Trypanosoma cruzi C4B63_19g207 Putative calpain-like cysteine peptidase

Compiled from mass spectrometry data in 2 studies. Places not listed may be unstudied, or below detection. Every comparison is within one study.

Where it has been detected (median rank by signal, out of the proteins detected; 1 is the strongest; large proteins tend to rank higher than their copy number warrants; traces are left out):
cultured cells (Trypanosoma cruzi with Rattus norvegicus): no. 1500 of 3100 (1 study)
cultured cells: no. 1800 of 3200 (1 study)

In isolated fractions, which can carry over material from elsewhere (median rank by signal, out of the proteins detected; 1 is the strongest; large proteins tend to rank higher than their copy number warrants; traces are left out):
cultured cells, soluble fraction: no. 580 of 2000 (1 study)

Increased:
Trypanosoma cruzi Sylvio X10 metacyclic trypomastigotes purified from culture vs Trypanosoma cruzi Sylvio X10 epimastigotes from axenic culture; metacyclic trypomastigotes vs epimastigotes: 1.3-fold (n=4)